Title: Toxoplasma gondii TGGT1_290920, oxidoreductase, 2OG-Fe(II) oxygenase family protein

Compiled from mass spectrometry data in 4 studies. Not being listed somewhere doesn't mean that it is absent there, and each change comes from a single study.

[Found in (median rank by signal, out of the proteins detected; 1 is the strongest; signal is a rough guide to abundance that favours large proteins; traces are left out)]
tachyzoites [rank 1000 of 4400 (3 studies, 970 to 1100)]
cultured cells [rank 1100 of 2600 (1 study)]

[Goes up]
Toxoplasma gondii GT1 tachyzoites purified from infected human foreskin fibroblast cultures | iron depletion (deferoxamine) vs control | 1.6× (n=3)